Title: Polar metabolites in human multiple myeloma cell lines (HILIC positive-mode LC-MS)

Human multiple myeloma cell lines, which grow in suspension, were cultured untreated in RPMI 1640, IMDM or a DMEM/IMDM mix with 10–20% fetal bovine serum. Cells were pelleted and washed, and their polar metabolites were extracted in cold 80% methanol. Extracts were measured by targeted hydrophilic-interaction LC with positive-mode triple-quadrupole mass spectrometry. Each sample is a different cell line.

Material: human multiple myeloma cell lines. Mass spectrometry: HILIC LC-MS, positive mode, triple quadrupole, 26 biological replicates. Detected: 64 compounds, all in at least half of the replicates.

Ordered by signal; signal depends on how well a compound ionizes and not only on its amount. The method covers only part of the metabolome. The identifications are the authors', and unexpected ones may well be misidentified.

Proline
Choline
Betaine
Glutamic acid
Glutamine
CAR 2:0
Creatine
Isoleucine
Leucine
Arginine
Phenylalanine
Glycerophosphocholine
Histidine
Gamma-butyrobetaine
Carnitine
Putrescine
Butyrylcarnitine or Isobutyrylcarnitine
Taurine
Valine
Hydroxyproline
Thiamine
CAR 3:0
Valerylcarnitine or Isovalerylcarnitine or 2-Methylbutyroylcarnitine
Ornithine
Asparagine
Aspartic acid
Alanine
Lysine
Threonine
Tryptophan
Creatinine
Nicotinamide
Serine
Pyroglutamic acid
Symmetric dimethylarginine or Asymmetric dimethylarginine
Methionine
Tyrosine
2'-Deoxycytidine
GABA
Allantoin
Dimethylglycine
Adenosine
Citrulline
CAR 3:0;DC
Glycine
CAR 6:0
beta-Alanine
Methionine sulfoxide
CAR 16:0
Carnosine
N-Carbamoyl-beta-alanine
S-Adenosylhomocysteine
Xanthosine
NMMA
CAR 18:1
Thymidine
CAR 18:0
CAR 14:0
Serotonin
Acetylglycine
Kynurenic acid
Heptanoylcarnitine
CAR 20:4
CAR 12:0

Proline and choline give the strongest signals, followed by betaine and glutamic acid. Short-chain acylcarnitines such as butyrylcarnitine are well represented. Because the lines were grown in several media with different serum levels, part of the pattern may reflect culture conditions.